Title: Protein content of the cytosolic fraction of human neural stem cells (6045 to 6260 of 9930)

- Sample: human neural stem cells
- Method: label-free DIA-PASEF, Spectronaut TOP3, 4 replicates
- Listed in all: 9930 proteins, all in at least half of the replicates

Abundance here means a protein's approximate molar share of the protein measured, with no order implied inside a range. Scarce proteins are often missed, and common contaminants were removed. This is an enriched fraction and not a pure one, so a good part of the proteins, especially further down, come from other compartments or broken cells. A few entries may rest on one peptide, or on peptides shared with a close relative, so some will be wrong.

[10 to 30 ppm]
- ABCB10 (ATP-binding cassette sub-family B member 10, mitochondrial) | annotated in: mitochondrion
- ABT1 (Activator of basal transcription 1) | annotated in: nucleus and nucleolus
- AFTPH (Aftiphilin) | annotated in: cytoplasm and perinuclear region
- AKTIP (AKT-interacting protein) | annotated in: cytoplasm and cell membrane
- ARFGEF2 (Brefeldin A-inhibited guanine nucleotide-exchange protein 2) | annotated in: cytoplasm and membrane
- ARHGAP11A (Rho GTPase-activating protein 11A) | annotated in: nucleus
- ARHGAP28 (Rho GTPase-activating protein 28)
- ARHGAP32 (Rho GTPase-activating protein 32) | annotated in: postsynaptic density and cell projection
- ATP11C (Phospholipid-transporting ATPase IG) | annotated in: cell membrane and endoplasmic reticulum
- ATP1A3 (Sodium/potassium-transporting ATPase subunit alpha-3) | annotated in: cell membrane
- BBS4 (BBSome complex member BBS4) | annotated in: cytoplasm and cytoskeleton
- BCL7C (B-cell CLL/lymphoma 7 protein family member C)
- BECN1 (Beclin-1) | annotated in: cytoplasm and Golgi
- BPTF (Nucleosome-remodeling factor subunit BPTF) | annotated in: cytoplasm and nucleus
- BRPF1 (Peregrin) | annotated in: nucleus and chromosome
- BRWD3 (Bromodomain and WD repeat-containing protein 3)
- C2CD4C (C2 calcium-dependent domain-containing protein 4C)
- C6orf120 (UPF0669 protein C6orf120) | annotated in: secreted
- CBX8 (Chromobox protein homolog 8) | annotated in: nucleus
- CCDC149 (Coiled-coil domain-containing protein 149)
- CCDC73 (Coiled-coil domain-containing protein 73)
- CDK16 (Cyclin-dependent kinase 16) | annotated in: cytoplasm and cytoplasmic vesicle
- CDK8 (Cyclin-dependent kinase 8) | annotated in: nucleus
- CDKL5 (Cyclin-dependent kinase-like 5) | annotated in: nucleus and cytoplasm
- CDON (Cell adhesion molecule-related/down-regulated by oncogenes) | annotated in: cell membrane
- CDYL (Chromodomain Y-like protein) | annotated in: nucleus and chromosome
- CENPI (Centromere protein I) | annotated in: nucleus and chromosome
- CHD7 (Chromodomain-helicase-DNA-binding protein 7) | annotated in: nucleus and nucleolus
- CHST14 (Carbohydrate sulfotransferase 14) | annotated in: Golgi
- CLDN12 (Claudin-12) | annotated in: cell junction and tight junction
- CLUAP1 (Clusterin-associated protein 1) | annotated in: cell projection and cilium
- CMC1 (COX assembly mitochondrial protein homolog) | annotated in: mitochondrion
- CORO2B (Coronin-2B) | annotated in: cytoplasm and cytoskeleton
- COX18 (Cytochrome c oxidase assembly protein COX18, mitochondrial) | annotated in: mitochondrion
- CTIF (CBP80/20-dependent translation initiation factor) | annotated in: cytoplasm and perinuclear region
- CYRIA (CYFIP-related Rac1 interactor A) | annotated in: membrane
- DENND2B (DENN domain-containing protein 2B) | annotated in: cytoplasm and cell cortex
- DHRS13 (Dehydrogenase/reductase SDR family member 13) | annotated in: secreted
- DHX34 (Probable ATP-dependent RNA helicase DHX34)
- DHX8 (ATP-dependent RNA helicase DHX8) | annotated in: nucleus
- DIAPH2 (Protein diaphanous homolog 2) | annotated in: cytoplasm and cytosol
- DLG5 (Disks large homolog 5) | annotated in: cell junction and cell membrane
- DNAJB5 (DnaJ homolog subfamily B member 5)
- DOCK6 (Dedicator of cytokinesis protein 6) | annotated in: cytoplasm and perinuclear region
- DPF2 (Zinc finger protein ubi-d4) | annotated in: nucleus and cytoplasm
- DUSP8 (Dual specificity protein phosphatase 8) | annotated in: cytoplasm and nucleus
- DYNC2I1 (Cytoplasmic dynein 2 intermediate chain 1) | annotated in: cell projection and cilium
- E2F4 (Transcription factor E2F4) | annotated in: nucleus
- EDRF1 (Erythroid differentiation-related factor 1) | annotated in: nucleus
- ELAC1 (Zinc phosphodiesterase ELAC protein 1) | annotated in: cytoplasm and cytosol
- EOGT (EGF domain-specific O-linked N-acetylglucosamine transferase) | annotated in: endoplasmic reticulum
- ERCC1 (DNA excision repair protein ERCC-1) | annotated in: nucleus and cytoplasm
- EXOG (Nuclease EXOG, mitochondrial) | annotated in: mitochondrion
- EZH2 (Histone-lysine N-methyltransferase EZH2) | annotated in: nucleus
- F2R (Proteinase-activated receptor 1) | annotated in: cell membrane
- FAM241B (Protein FAM241B) | annotated in: membrane
- FAM83D (Protein FAM83D) | annotated in: cytoplasm and cytoskeleton
- FAM83H (Protein FAM83H) | annotated in: cytoplasm and cytoskeleton
- FBXO42 (F-box only protein 42)
- FGD6 (FYVE, RhoGEF and PH domain-containing protein 6) | annotated in: cytoplasm and cytoskeleton
- FIGNL1 (Fidgetin-like protein 1) | annotated in: nucleus and cytoplasm
- FLVCR1 (Choline/ethanolamine transporter FLVCR1) | annotated in: cell membrane and mitochondrion
- FLYWCH1 (FLYWCH-type zinc finger-containing protein 1) | annotated in: nucleus and chromosome
- FNDC3B (Fibronectin type III domain-containing protein 3B) | annotated in: membrane
- FOXK2 (Forkhead box protein K2) | annotated in: nucleus and cytoplasm
- GAB1 (GRB2-associated-binding protein 1)
- GAB2 (GRB2-associated-binding protein 2) | annotated in: cytoplasm and cell membrane
- GFPT2 (Glutamine--fructose-6-phosphate aminotransferase [isomerizing] 2)
- GLB1L2 (Beta-galactosidase-1-like protein 2) | annotated in: secreted
- GMIP (GEM-interacting protein)
- GTF2H1 (General transcription factor IIH subunit 1) | annotated in: nucleus
- HACL1 (2-hydroxyacyl-CoA lyase 1) | annotated in: peroxisome
- HDDC3 (Guanosine-3',5'-bis(diphosphate) 3'-pyrophosphohydrolase MESH1)
- HPCAL1 (Hippocalcin-like protein 1) | annotated in: membrane
- HRG (Histidine-rich glycoprotein) | annotated in: secreted
- HS6ST1 (Heparan-sulfate 6-O-sulfotransferase 1) | annotated in: membrane
- HS6ST2 (Heparan-sulfate 6-O-sulfotransferase 2) | annotated in: membrane
- HSBP1 (Heat shock factor-binding protein 1) | annotated in: nucleus
- IKBKG (NF-kappa-B essential modulator) | annotated in: cytoplasm and nucleus
- INPP5F (Phosphatidylinositide phosphatase SAC2) | annotated in: membrane and clathrin-coated pit
- ISCA2 (Iron-sulfur cluster assembly 2 homolog, mitochondrial) | annotated in: mitochondrion
- KIF3B (Kinesin-like protein KIF3B) | annotated in: cytoplasm and cytoskeleton
- KLHL25 (Kelch-like protein 25)
- LIMCH1 (LIM and calponin homology domains-containing protein 1) | annotated in: cytoplasm and cytoskeleton
- LOXL3 (Lysyl oxidase homolog 3) | annotated in: secreted and extracellular space
- MANEA (Glycoprotein endo-alpha-1,2-mannosidase) | annotated in: Golgi
- MAP9 (Microtubule-associated protein 9) | annotated in: cytoplasm and cytoskeleton
- MAPRE3 (Microtubule-associated protein RP/EB family member 3) | annotated in: cytoplasm and cytoskeleton
- MARK1 (Serine/threonine-protein kinase MARK1) | annotated in: cell membrane and cytoplasm
- MBLAC2 (Acyl-coenzyme A thioesterase MBLAC2) | annotated in: endoplasmic reticulum and cell membrane
- MGA (MAX gene-associated protein) | annotated in: nucleus
- MIER3 (Mesoderm induction early response protein 3) | annotated in: nucleus
- MIS12 (Protein MIS12 homolog) | annotated in: chromosome and centromere
- MLYCD (Malonyl-CoA decarboxylase, mitochondrial) | annotated in: cytoplasm and mitochondrion
- MRGBP (MRG/MORF4L-binding protein) | annotated in: nucleus
- MRM2 (rRNA methyltransferase 2, mitochondrial) | annotated in: mitochondrion
- MRPL32 (Large ribosomal subunit protein bL32m) | annotated in: mitochondrion
- MRPS24 (Small ribosomal subunit protein uS3m) | annotated in: mitochondrion
- MTFMT (Methionyl-tRNA formyltransferase, mitochondrial) | annotated in: mitochondrion
- MTG1 (Mitochondrial ribosome-associated GTPase 1) | annotated in: mitochondrion
- MTM1 (Myotubularin) | annotated in: cytoplasm and cell membrane
- MUL1 (Mitochondrial ubiquitin ligase activator of NFKB 1) | annotated in: mitochondrion and peroxisome
- MZT2A (Mitotic-spindle organizing protein 2A) | annotated in: cytoplasm and cytoskeleton
- NCBP2AS2 (Protein NCBP2AS2)
- NDRG4 (Protein NDRG4) | annotated in: cytoplasm and cytosol
- NETO2 (Neuropilin and tolloid-like protein 2) | annotated in: membrane
- NF2 (Merlin) | annotated in: cell projection and filopodium membrane
- NFATC2IP (NFATC2-interacting protein) | annotated in: nucleus and cytoplasm
- NOM1 (Nucleolar MIF4G domain-containing protein 1) | annotated in: nucleus and nucleolus
- NPRL3 (GATOR1 complex protein NPRL3) | annotated in: lysosome
- NSL1 (Kinetochore-associated protein NSL1 homolog) | annotated in: nucleus and chromosome
- NTAN1 (Protein N-terminal asparagine amidohydrolase) | annotated in: cytoplasm
- NUDT6 (Nucleoside diphosphate-linked moiety X motif 6) | annotated in: cytoplasm and nucleus
- ODC1 (Ornithine decarboxylase)
- OPLAH (5-oxoprolinase) | annotated in: cytoplasm and cytosol
- OSTF1 (Osteoclast-stimulating factor 1) | annotated in: cytoplasm
- PACC1 (Proton-activated chloride channel) | annotated in: cell membrane
- PAGR1 (PAXIP1-associated glutamate-rich protein 1) | annotated in: nucleus
- PAN3 (PAN2-PAN3 deadenylation complex subunit PAN3) | annotated in: cytoplasm and p-body
- PANK2 (Pantothenate kinase 2, mitochondrial) | annotated in: mitochondrion and nucleus
- PCDHGB7 (Protocadherin gamma-B7) | annotated in: cell membrane
- PCDHGC3 (Protocadherin gamma-C3) | annotated in: cell membrane
- PDPN (Podoplanin) | annotated in: membrane and cell projection
- PEX12 (Peroxisome assembly protein 12) | annotated in: peroxisome
- PEX13 (Peroxisomal membrane protein PEX13) | annotated in: peroxisome
- PHLDB2 (Pleckstrin homology-like domain family B member 2) | annotated in: cytoplasm and cell cortex
- PHLPP1 (PH domain leucine-rich repeat-containing protein phosphatase 1) | annotated in: cytoplasm and membrane
- PIGG (GPI ethanolamine phosphate transferase 2, catalytic subunit) | annotated in: endoplasmic reticulum
- PKN3 (Serine/threonine-protein kinase N3) | annotated in: nucleus and cytoplasm
- POLR2M (DNA-directed RNA polymerase II subunit GRINL1A) | annotated in: nucleus
- POLR3E (DNA-directed RNA polymerase III subunit RPC5) | annotated in: nucleus
- PRMT9 (Protein arginine N-methyltransferase 9) | annotated in: cytoplasm
- PRR12 (Proline-rich protein 12) | annotated in: nucleus and postsynaptic density
- PSEN1 (Presenilin-1) | annotated in: endoplasmic reticulum and Golgi
- PSENEN (Gamma-secretase subunit PEN-2) | annotated in: endoplasmic reticulum and Golgi
- PTPRG (Receptor-type tyrosine-protein phosphatase gamma) | annotated in: membrane
- PTPRU (Receptor-type tyrosine-protein phosphatase U) | annotated in: cell junction and cell membrane
- PURA (Transcriptional activator protein Pur-alpha) | annotated in: nucleus
- PXYLP1 (2-phosphoxylose phosphatase 1) | annotated in: Golgi
- RBFA (Putative ribosome-binding factor A, mitochondrial) | annotated in: mitochondrion
- RBM7 (RNA-binding protein 7) | annotated in: nucleus and nucleoplasm
- RBMS2 (RNA-binding motif, single-stranded-interacting protein 2) | annotated in: nucleus
- RCBTB2 (RCC1 and BTB domain-containing protein 2) | annotated in: cytoplasmic vesicle and secretory vesicle
- RFX2 (DNA-binding protein RFX2) | annotated in: nucleus and cytoplasm
- RGS3 (Regulator of G-protein signaling 3) | annotated in: cytoplasm and nucleus
- RIC8B (Chaperone Ric-8B) | annotated in: cytoplasm and cell cortex
- RNASEH1 (Ribonuclease H1) | annotated in: cytoplasm
- RNF123 (E3 ubiquitin-protein ligase RNF123) | annotated in: cytoplasm
- RNF216 (E3 ubiquitin-protein ligase RNF216) | annotated in: cytoplasm and cytoplasmic vesicle
- RNPC3 (RNA-binding region-containing protein 3) | annotated in: nucleus
- RSL24D1 (Probable ribosome biogenesis protein RLP24) | annotated in: nucleus and nucleolus
- RTN2 (Reticulon-2) | annotated in: endoplasmic reticulum and sarcoplasmic reticulum membrane
- RWDD1 (RWD domain-containing protein 1)
- SAMD1 (Sterile alpha motif domain-containing protein 1) | annotated in: nucleus and chromosome
- SCARB1 (Scavenger receptor class B member 1) | annotated in: cell membrane and membrane
- SCRN3 (Secernin-3)
- SESN2 (Sestrin-2) | annotated in: cytoplasm
- SH3KBP1 (SH3 domain-containing kinase-binding protein 1) | annotated in: cytoplasm and cytoskeleton
- SHKBP1 (SH3KBP1-binding protein 1) | annotated in: lysosome
- SIRT6 (NAD-dependent protein deacylase sirtuin-6) | annotated in: nucleus and chromosome
- SLC29A2 (Equilibrative nucleoside transporter 2) | annotated in: apical cell membrane and basolateral cell membrane
- SLC4A2 (Anion exchange protein 2) | annotated in: apical cell membrane and basolateral cell membrane
- SNUPN (Snurportin-1) | annotated in: nucleus and cytoplasm
- SNX11 (Sorting nexin-11) | annotated in: cell membrane and endosome
- SNX8 (Sorting nexin-8) | annotated in: early endosome membrane
- SORCS2 (VPS10 domain-containing receptor SorCS2) | annotated in: cell membrane and cell projection
- SPPL2B (Signal peptide peptidase-like 2B) | annotated in: cell membrane and Golgi
- SRCIN1 (SRC kinase signaling inhibitor 1) | annotated in: cytoplasm and cytoskeleton
- SREBF1 (Sterol regulatory element-binding protein 1) | annotated in: endoplasmic reticulum and Golgi
- SSBP4 (Single-stranded DNA-binding protein 4) | annotated in: nucleus
- STX4 (Syntaxin-4) | annotated in: cell membrane and cell projection
- TAF6 (Transcription initiation factor TFIID subunit 6) | annotated in: nucleus
- TBC1D10B (TBC1 domain family member 10B) | annotated in: cytoplasm and cell membrane
- TBC1D22B (TBC1 domain family member 22B)
- TCEANC2 (Transcription elongation factor A N-terminal and central domain-containing protein 2) | annotated in: nucleus
- TFDP2 (Transcription factor Dp-2) | annotated in: nucleus
- THADA (tRNA (32-2'-O)-methyltransferase regulator THADA)
- THAP3 (THAP domain-containing protein 3)
- TIMM29 (Mitochondrial import inner membrane translocase subunit Tim29) | annotated in: mitochondrion
- TMEM126B (Complex I assembly factor TMEM126B, mitochondrial) | annotated in: mitochondrion
- TMEM259 (Membralin) | annotated in: endoplasmic reticulum
- TOR1B (Torsin-1B) | annotated in: endoplasmic reticulum and nucleus
- TRAPPC10 (Trafficking protein particle complex subunit 10) | annotated in: Golgi
- TRIM59 (Tripartite motif-containing protein 59) | annotated in: endoplasmic reticulum
- TRIM65 (E3 ubiquitin-protein ligase TRIM65) | annotated in: cytoplasm
- TRIT1 (tRNA dimethylallyltransferase) | annotated in: mitochondrion and cytoplasm
- TRMT13 (tRNA:m(4)X modification enzyme TRM13 homolog)
- TSPAN2 (Tetraspanin-2) | annotated in: membrane
- TTF2 (Transcription termination factor 2) | annotated in: cytoplasm and nucleus
- TUSC2 (Tumor suppressor candidate 2)
- TUSC3 (Dolichyl-diphosphooligosaccharide--protein glycosyltransferase subunit TUSC3) | annotated in: endoplasmic reticulum
- TUT7 (Terminal uridylyltransferase 7) | annotated in: cytoplasm
- UBR2 (E3 ubiquitin-protein ligase UBR2) | annotated in: nucleus and chromosome
- UBR3 (E3 ubiquitin-protein ligase UBR3) | annotated in: membrane
- UNC50 (Protein unc-50 homolog) | annotated in: nucleus and Golgi
- UNK (RING finger protein unkempt homolog) | annotated in: cytoplasm
- UPRT (Uracil phosphoribosyltransferase homolog) | annotated in: cytoplasm and nucleus
- UQCRH (Cytochrome b-c1 complex subunit 6, mitochondrial) | annotated in: mitochondrion
- URGCP (Up-regulator of cell proliferation) | annotated in: cytoplasm and nucleus
- VPS8 (Vacuolar protein sorting-associated protein 8 homolog) | annotated in: early endosome
- VRK2 (Serine/threonine-protein kinase VRK2) | annotated in: cytoplasm and endoplasmic reticulum
- WASHC2A (WASH complex subunit 2A) | annotated in: early endosome membrane and cell membrane
- WDR47 (WD repeat-containing protein 47) | annotated in: cytoplasm and cytoskeleton
- WDR75 (WD repeat-containing protein 75) | annotated in: nucleus and nucleolus
- WEE1 (Wee1-like protein kinase) | annotated in: nucleus
- YBX2 (Y-box-binding protein 2) | annotated in: cytoplasm and nucleus
- ZFAND3 (AN1-type zinc finger protein 3)
- ZKSCAN2 (Zinc finger protein with KRAB and SCAN domains 2) | annotated in: nucleus
- ZNF358 (Zinc finger protein 358) | annotated in: nucleus
- ZNF428 (Zinc finger protein 428)
- ZNF483 (Zinc finger protein 483) | annotated in: nucleus
- ZNF649 (Zinc finger protein 649) | annotated in: nucleus
- ZNF688 (Zinc finger protein 688) | annotated in: nucleus
- ZNF770 (Zinc finger protein 770) | annotated in: nucleus
- ZNF814 (Zinc finger protein 814)
- ZNF85 (Zinc finger protein 85) | annotated in: nucleus